## enpp6 Glycerophosphocholine cholinephosphodiesterase ENPP6 in Danio rerio

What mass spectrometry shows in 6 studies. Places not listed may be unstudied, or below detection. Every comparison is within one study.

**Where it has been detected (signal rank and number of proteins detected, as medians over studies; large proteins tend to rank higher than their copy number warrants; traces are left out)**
• gastrointestinal tract — no. 260 of 1700 (1 study)
• brain — no. 210 of 800 (1 study)
• retina — no. 340 of 1300 (1 study)
• eye — no. 1200 of 2700 (1 study)
• larva — no. 3400 of 6000 (1 study)

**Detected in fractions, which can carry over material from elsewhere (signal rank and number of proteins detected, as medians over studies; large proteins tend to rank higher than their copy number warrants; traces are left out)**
• lens, nucleus — no. 120 of 1500 (1 study)
• lens, cortex — no. 360 of 1600 (1 study)

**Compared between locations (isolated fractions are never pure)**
• lens of adult wild-type AB zebrafish; lens nucleus vs lens cortex: 4.8-fold higher (n=3)